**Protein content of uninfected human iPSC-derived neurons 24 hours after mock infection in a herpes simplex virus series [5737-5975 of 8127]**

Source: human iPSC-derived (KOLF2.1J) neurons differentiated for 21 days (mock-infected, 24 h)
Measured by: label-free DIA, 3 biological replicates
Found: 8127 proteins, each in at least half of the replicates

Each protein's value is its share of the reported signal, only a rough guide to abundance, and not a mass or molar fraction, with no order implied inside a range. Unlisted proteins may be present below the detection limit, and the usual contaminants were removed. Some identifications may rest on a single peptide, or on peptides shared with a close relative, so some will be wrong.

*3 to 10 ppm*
gene_name,protein_id
ABHD4,Q8TB40
ACTR8,Q9H981
ACVR2B,Q13705
ACY1,Q03154
ADCK1,Q86TW2
ADCK5,Q3MIX3
ADCY3,O60266
ADGRB2/ADGRB3,O60241
ALG12,Q9BV10
ANO5,Q75V66
AP5M1,Q9H0R1
APH1A,Q96BI3
AQP11,Q8NBQ7
ASB3,Q9Y575
ASB6,Q9NWX5
ASF1A,Q9Y294
BACC1,Q8IXM2
BAZ2A,Q9UIF9
BCKDK,O14874
BNIP2,Q12982
BRF1,Q92994
BRWD3,Q6RI45
C5orf22,Q49AR2
C9orf72,Q96LT7
CACNA2D3,Q8IZS8
CACNG2,Q9Y698
CALB2,P22676
CALCOCO2,Q13137
CBX2,Q14781
CBX4,O00257
CCDC71,Q8IV32
CCP110,O43303
CCSER1,Q9C0I3
CD2BP2,O95400
CENPVL1/CENPVL3/CENPVL2,A0A0U1RR11
CHGA,P10645
CHRNB4,P30926
CLN3,Q13286
CLN8,Q9UBY8
CMPK2,Q5EBM0
CNOT4,O95628
CNOT8,Q9UFF9
COL18A1,P39060
COMMD9,Q9P000
COX8A,P10176
CPB2,Q96IY4
CPEB3,Q8NE35
CUL9,Q8IWT3
CXXC1,Q9P0U4
CYB561,P49447
CYP2U1,Q7Z449
DCTD,P32321
DEF8,Q6ZN54
DENND5B,Q6ZUT9
DFFA,O00273
DGCR2,P98153
DGKQ,P52824
DGKZ,Q13574
DHFR,P00374
DHX34,Q14147
DNMT3B,Q9UBC3
DPY19L1,Q2PZI1
DPY30,Q9C005
DUS3L,Q96G46
ECE1,P42892
EEIG2,Q5T8I3
EFNB1,P98172
EMSY,Q7Z589
EPC1,Q9H2F5
ETNK1,Q9HBU6
FADD,Q13158
FEM1B,Q9UK73
FGF12,P61328
FGFBP3,Q8TAT2
FKRP,Q9H9S5
FOXK2,Q01167
FPGT,O14772
FTSJ1,Q9UET6
FXYD6,Q9H0Q3
GATAD1,Q8WUU5
GATB,O75879
GNL3L,Q9NVN8
GPSM2,P81274
GTF2H1,P32780
GTPBP2,Q9BX10
HDAC8,Q9BY41
HEMK2,Q9Y5N5
HMGCLL1,Q8TB92
HPR/HP,P00739
HSD17B2,P37059
IFT70A/IFT70B,Q86WT1
INPPL1,O15357
INTS14,Q96SY0
IREB2,P48200
IRF3,Q14653
JMY,Q8N9B5
KBTBD4,Q9NVX7
KDM5A,P29375
KIF22,Q14807
KIN,O60870
KLHDC8A,Q8IYD2
KLHL18,O94889
KMT5C,Q86Y97
LAGE3,Q14657
LANCL3,Q6ZV70
LHFPL2,Q6ZUX7
LIMD2,Q9BT23
LRP11,Q86VZ4
LRP1B,Q9NZR2
LRRC24,Q50LG9
LYAR,Q9NX58
LYRM4,Q9HD34
LZTR1,Q8N653
MAGED1,Q9Y5V3
MAGI3,Q5TCQ9
MAPK8IP1,Q9UQF2
MCUR1,Q96AQ8
MELK,Q14680
METTL15,A6NJ78
MICU2,Q8IYU8
MOV10,Q9HCE1
MUL1,Q969V5
MYT1,Q01538
NDUFA3,O95167
NDUFB1,O75438
NEU1,Q99519
NEURL4,Q96JN8
NFKB1,P19838
NICN1,Q9BSH3
NKAIN1,Q4KMZ8
NLRX1,Q86UT6
NOCT,Q9UK39
NOP14,P78316
NSUN4,Q96CB9
NUDT12,Q9BQG2
NUDT9,Q9BW91
NXT1/NXT2,Q9UKK6
PALS1,Q8N3R9
PAN2,Q504Q3
PARP2,Q9UGN5
PBK,Q96KB5
PCF11,O94913
PCYT1B,Q9Y5K3
PDCD2,Q16342
PDE1C,Q14123
PDF,Q9HBH1
PDK2,Q15119
PDLIM4,P50479
PGPEP1,Q9NXJ5
PHF1,O43189
PIEZO2,Q9H5I5
PIGA,P37287
PIGO,Q8TEQ8
PIP5KL1,Q5T9C9
PKN2,Q16513
PLEKHO1,Q53GL0
PNMA3,Q9UL41
POLR1E,Q9GZS1
PPAN,Q9NQ55
PPP1R37,O75864
PRC1,O43663
PRIM2,P49643
PRODH,O43272
PTN,P21246
PTOV1/MED25,Q86YD1
PTRH1,Q86Y79
PXMP2,Q9NR77
RAI1,Q7Z5J4
RETREG1,Q9H6L5
RNF149,Q8NC42
RNFT2,Q96EX2
RPH3A,Q9Y2J0
RPUSD2,Q8IZ73
RRAGB,Q5VZM2
RRP15,Q9Y3B9
SAP130,Q9H0E3
SARAF,Q96BY9
SCML2,Q9UQR0
SEC14L1,Q92503
SEMA4F,O95754
SETD1A,O15047
SFXN2,Q96NB2
SHISA2,Q6UWI4
SLC1A3/SLC1A6,P43003
SLC22A15,Q8IZD6
SLC35F6,Q8N357
SLC44A5,Q8NCS7
SLC8A3,P57103
SLX9,Q9NSI2
SNX19,Q92543
SOAT1,P35610
SPATA2L,Q8IUW3
SPEN,Q96T58
SPG11,Q96JI7
SSH1,Q8WYL5
STRADA,Q7RTN6
STUM,Q69YW2
SUPT3H,O75486
SVIL,O95425
TAF1B,Q53T94
TAF6L,Q9Y6J9
TASOR,Q9UK61
TBC1D8,O95759
TEFM,Q96QE5
THAP11,Q96EK4
TIMM9,Q9Y5J7
TMEM109,Q9BVC6
TMEM131,Q92545
TMEM38A,Q9H6F2
TOX4,O94842
TRAF4,Q9BUZ4
TRAM1,Q15629
TRMT61A,Q96FX7
TSEN15,Q8WW01
TSPY8/TSPY4/TSPY3/…,P0CW00
TTC1,Q99614
TTC33,Q6PID6
TTLL1,O95922
UBL4A,P11441
UNK,Q9C0B0
UQCRH,P07919
USP33,Q8TEY7
UTP11,Q9Y3A2
UXS1,Q8NBZ7
VPS72,Q15906
VWA8,A3KMH1
WDCP,Q9H6R7
WDFY2,Q96P53
WDR19,Q8NEZ3
WDR35,Q9P2L0
WDR55,Q9H6Y2
YOD1,Q5VVQ6
ZC3H12C,Q9C0D7
ZCCHC8,Q6NZY4
ZFYVE16,Q7Z3T8
ZNF462,Q96JM2
ZNF48,Q96MX3
ZNF629,Q9UEG4
ZNF800,Q2TB10